# Ethylmalonic acid

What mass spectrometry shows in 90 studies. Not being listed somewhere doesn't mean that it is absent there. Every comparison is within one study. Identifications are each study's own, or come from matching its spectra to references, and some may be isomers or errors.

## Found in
blood plasma (Homo sapiens) | 14 studies
urine (Homo sapiens) | 7 studies
blood serum (Mus musculus) | 6 studies
blood plasma (Mus musculus) | 5 studies
blood serum (Homo sapiens) | 4 studies
feces (Homo sapiens) | 4 studies
heart (Mus musculus) | 3 studies
liver (Mus musculus) | 3 studies
skeletal muscle (Bos taurus) | 2 studies
liver (Homo sapiens) | 2 studies
cecal contents (Mus musculus) | 2 studies
hippocampus (Rattus norvegicus) | 2 studies
right ventricle (Rattus norvegicus) | 2 studies
eggs (Aedes albopictus) | 1 study
uterine fluid (Bos taurus) | 1 study
blood serum (Canis lupus familiaris) | 1 study
MDCK cells (Canis lupus familiaris) | 1 study
blood plasma (Capra hircus) | 1 study
protonema (Ceratodon purpureus) | 1 study
mother bulb (Corydalis yanhusuo) | 1 study
son bulb (Corydalis yanhusuo) | 1 study
larva (Danio rerio) | 1 study
keratinocytes (Homo sapiens) | 1 study
melanoma cells (Homo sapiens) | 1 study
blood serum (Homo sapiens with Plasmodium falciparum) | 1 study
HOG cells (Homo sapiens) | 1 study
intestinal lumen (Homo sapiens) | 1 study
stool (Homo sapiens) | 1 study
fallopian tube epithelial cells (Homo sapiens) | 1 study
ovarian cancer cells (Homo sapiens) | 1 study
amniotic fluid (Homo sapiens) | 1 study
colorectal cancer cells (Homo sapiens) | 1 study
cerebrospinal fluid (Homo sapiens) | 1 study
cerebellum (Homo sapiens) | 1 study
CD8 T cells (Mus musculus) | 1 study
cecal contents (Mus musculus with Clostridioides difficile) | 1 study
lung (Mus musculus) | 1 study
feces (Mus musculus) | 1 study
kidney cortex (Mus musculus) | 1 study
blood plasma (Mus musculus with Plasmodium chabaudi) | 1 study
hippocampus (Mus musculus) | 1 study
hypothalamus (Mus musculus) | 1 study
medulla (Mus musculus) | 1 study
midbrain (Mus musculus) | 1 study
olfactory bulb (Mus musculus) | 1 study
pons (Mus musculus) | 1 study
thalamus (Mus musculus) | 1 study
basal ganglia (Mus musculus) | 1 study
cerebrospinal fluid (Mus musculus) | 1 study
heart ventricle (Mus musculus) | 1 study
skeletal muscle (Mus musculus) | 1 study
subcutaneous adipose tissue (Mus musculus) | 1 study
cultured kidney cells (Mus musculus) | 1 study
colon contents (Mus musculus) | 1 study
colon mucosa (Mus musculus) | 1 study
kidney (Mus musculus) | 1 study
brain (Mus musculus) | 1 study
bronchoalveolar lavage fluid (Mus musculus) | 1 study
gastrocnemius muscle (Mus musculus) | 1 study
rumen fluid (Ovis aries) | 1 study
hypothalamus (Rattus norvegicus) | 1 study
brain (Rattus norvegicus) | 1 study
amniotic fluid (Rattus norvegicus) | 1 study
liver (Rattus norvegicus) | 1 study
urine (Rattus norvegicus) | 1 study
blood plasma (Rattus norvegicus) | 1 study
blood plasma (Tamiasciurus hudsonicus) | 1 study
stromatolite mat (microbial community) | 1 study
dental plaque (microbial community with Homo sapiens) | 1 study
feces (microbial community with Homo sapiens) | 1 study

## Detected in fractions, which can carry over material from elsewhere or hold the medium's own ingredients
BeWo cells, culture medium (Homo sapiens) | 1 study
C2C12 myotubes, culture medium (Mus musculus) | 1 study
reactor water, culture medium (microbial community) | 1 study

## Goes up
ad libitum vs isocaloric feeding, both non-cachectic C26, in serum of adult male CD2F1 mice bearing C26 colon carcinoma tumors: 1.7x (n=10)
bleomycin (1 week) vs saline, in bronchoalveolar lavage fluid of adult male C57BL/6 mice: 1.7x (n=6)
30 h after C. difficile challenge vs before challenge, in cecal content of cefoperazone-treated adult C57BL/6 mice: 4.9x (n=7)
week 4 vs week 1 after diagnosis, in stool of people with primary Clostridioides difficile infection: 1.6x (n=36)
moderate hyperglycemia (intensive insulin) vs severe hyperglycemia (standard insulin) in streptozotocin diabetes, in kidney cortex of male Sprague Dawley rats: 2.4x (n=12)
intermittent fasting vs ad libitum feeding, in wild-type mice, in liver of adult mice: 1.7x (n=4)
SC144 vs vehicle, both in monocrotaline rats, in right ventricular free wall of adult male rats: 1.7x (n=10)
maturity period vs expansion period, in son bulbs of field-grown Corydalis yanhusuo: 2.7x (n=3)

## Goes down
amoxicillin vs vehicle, in luminal contents of the distal small intestine of C57BL/6 mice: 1.7x (n=6)
severe hyperglycemia (streptozotocin diabetes, standard insulin) vs non-diabetic control, in kidney cortex of male Sprague Dawley rats: 2.5x (n=12)
ndufs2-/- vs wild type, in whole 7-day-old zebrafish larvae: 2.2x (n=3)
monocrotaline with vehicle vs control, in right ventricular free wall of adult male rats: 1.5x (n=10)

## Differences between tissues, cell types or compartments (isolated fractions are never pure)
son bulb vs mother bulb, maturity period, in Corydalis yanhusuo: 2.5x higher (n=3)